== Subcellular compartment assignments of proteins in human U2OS osteosarcoma cells by density-gradient fractionation [1-348 of 2092] ==

Human U2OS osteosarcoma cells were gently broken open and their organelles and large complexes separated on a density gradient. Gradient fractions were labelled with isobaric tandem mass tags so that each protein's distribution across the gradient could be measured. Proteins were then assigned to a compartment by how closely their distribution matched those of well-known marker proteins. Resolving power depends on how distinct each organelle's density is, so compartments with similar densities can be hard to separate.

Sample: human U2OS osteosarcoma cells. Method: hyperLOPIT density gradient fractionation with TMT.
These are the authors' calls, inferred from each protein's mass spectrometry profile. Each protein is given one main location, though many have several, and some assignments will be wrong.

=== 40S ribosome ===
* CAPRIN1
* CNOT11
* DHX29
* EIF2A
* EIF4E2
* FAU
* GKAP1 — annotated in UniProt as Golgi
* HELZ — annotated in UniProt as nucleus
* RACK1
* RPS10
* RPS11
* RPS12
* RPS13
* RPS14
* RPS15
* RPS15A
* RPS16
* RPS17
* RPS18
* RPS19
* RPS2
* RPS20
* RPS21
* RPS23
* RPS24
* RPS26
* RPS27
* RPS28
* RPS29
* RPS3
* RPS3A
* RPS4X
* RPS5
* RPS6
* RPS7
* RPS8
* RPS9
* RPSA
* UNK

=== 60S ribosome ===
* FKBP3 — annotated in UniProt as nucleus
* HDLBP
* MTHFD1
* RPL10
* RPL10A
* RPL11
* RPL12
* RPL13
* RPL13A
* RPL14
* RPL15
* RPL17
* RPL18
* RPL18A
* RPL19
* RPL21
* RPL22
* RPL22L1
* RPL23
* RPL23A
* RPL24
* RPL26
* RPL27
* RPL27A
* RPL28
* RPL29
* RPL3
* RPL30
* RPL31
* RPL32
* RPL34
* RPL35
* RPL35A
* RPL36
* RPL36A
* RPL36AL
* RPL37
* RPL37A
* RPL38
* RPL39P5
* RPL4
* RPL5
* RPL6
* RPL7
* RPL7A
* RPL8
* RPL9
* RPLP0
* RPLP1
* RPLP2
* SND1

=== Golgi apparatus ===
* B3GAT3
* BPNT2
* CHPF
* CHST14
* CHSY1
* CSGALNACT2
* CUX1
* DIPK2A
* EXTL2 — annotated in UniProt as endoplasmic reticulum and secreted
* EXTL3
* FAM20B
* FKRP
* FUT8
* GALNT1
* GALNT16
* GALNT2
* GALNT4
* GALNT6
* GALNT7
* GASK1B
* GLCE
* GLG1
* GNPTAB
* GOLGA5
* GOLIM4
* GOLM2
* GOLPH3L
* GOSR2
* HS2ST1
* KIAA2013
* MAN1A1
* MAN1A2
* MAN2A1
* MAN2A2
* MGAT1
* MGAT2
* MGAT4B
* QPCTL
* SLC35A3
* TM9SF3
* TPST1
* UXS1
* YIPF4
* ZFPL1

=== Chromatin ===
* ADNP2
* BAZ1B
* BRD3
* BRD4
* BRD8
* BRPF1
* CBX2
* CBX8
* CDCA8
* CDYL
* CENPB
* CENPC
* CENPT
* CHD1L
* EED
* GLYR1
* H1-0
* H1-1
* H1-10
* H1-2
* H1-4
* H2AC21
* H2AX
* H2AZ1
* H2BC12
* H4C1
* HMGB2
* HP1BP3
* IFI16
* INCENP
* ING5
* KAT8
* KDM5A
* KIF22
* KIF4A
* MACROH2A2
* MIS18BP1
* MORF4L1
* MSL1
* NCAPD3
* NIPBL
* NSD2
* ORC2
* ORC5
* PARP1
* PDS5B
* PHF8
* QSER1
* RAD21
* RCC1
* RFC1
* RIF1
* SMARCA5
* SMC1A
* SMC3
* SMC6
* SMCHD1
* SP110
* STAG1
* STAG2
* TOP1
* TOP2A
* TOP2B
* TPX2
* USP3
* VRK1
* ZBTB20
* ZMYND11
* ZNF280C
* ZNF512
* ZNF644
* ZNF800

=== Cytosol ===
* AARS1
* AARSD1
* ACAT2
* ACO1
* ACOT7
* ACP1
* ADH5
* ADSS2
* AHCY
* AKR1A1
* AKR1B1
* APEH
* APRT
* ARPIN — annotated in UniProt as cell projection and lamellipodium
* ASNS
* ATIC
* BLVRA
* BLVRB
* CAP1 — annotated in UniProt as cell membrane
* CAPG
* CAPN1
* CAPN2
* CBR1
* CCT8
* CDC37
* CHORDC1
* CIAPIN1
* CKB
* CLNS1A
* CMPK1
* CNDP2
* DHFR
* DPP3
* DUSP3
* ENO1
* FAH
* FDPS
* FKBP4
* FN3KRP
* GALE
* GALK1
* GART
* GBE1
* GFUS
* GLO1
* GLOD4 — annotated in UniProt as mitochondrion
* GLRX3
* GMPPB
* GMPS
* GOT1
* GSPT1
* GSS
* GSTT1
* HMBS
* HMGCS1
* HPRT1
* HSP90AB1
* HSPA4
* HSPH1
* IDH1
* IL18
* IMPA1
* LDHB
* LGALS1
* MAT2A
* MDH1
* MPI
* MVD
* MYG1 — annotated in UniProt as nucleus and nucleoplasm
* NANS
* NAP1L1
* NAP1L4
* NPEPPS
* NRDC — annotated in UniProt as mitochondrion and cell projection
* NUDT5 — annotated in UniProt as nucleus
* OLA1
* OPLAH
* OTULIN
* PAFAH1B3
* PCYT2
* PDCD5
* PDCL3
* PEBP1
* PFAS
* PFDN4
* PFN1
* PFN2
* PGAM1
* PGK1
* PGLS
* PGM1
* PGM3
* PGP
* PHPT1
* PLIN3
* PPCS
* PPM1A
* PPM1B
* PPM1F
* PPME1
* PPP1R2
* PPP5C
* PSAT1
* PTGES3
* PYGB
* QPRT
* RNH1
* SARS1
* SCRN1
* SERPINB1
* SGTA
* SMS
* SNCG
* SPAG9
* SRM
* ST13
* STIP1
* SUGT1
* TALDO1
* TFG — annotated in UniProt as endoplasmic reticulum
* THOP1
* TIPRL
* TPD52
* TPI1
* TTLL12
* TUBB3
* TUBB4B
* UAP1
* UAP1L1
* UBA6
* UBE2M
* UBE2N
* UCHL3
* USP5
* WARS1
* XPNPEP1
* XPO7

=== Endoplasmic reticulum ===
* ABHD12
* ACSL3
* ADPGK — annotated in UniProt as secreted
* AGPAT1
* AGPAT4

Most assignments match textbook locations: ribosomal proteins sort to the 40S and 60S subunits, glycan-processing enzymes such as MGAT2 and MAN1A1 to the Golgi, sulfatases and cathepsin F to the lysosome, and catalase, PEX13 and HSD17B4 to the peroxisome. A few non-ribosomal proteins, including CAPRIN1, EIF4E2 and FKBP3, fall in the ribosome classes, probably because they travel with large ribonucleoprotein particles in the gradient. The split between chromatin and nucleus reflects how tightly proteins stay bound to DNA during extraction, not separate structures.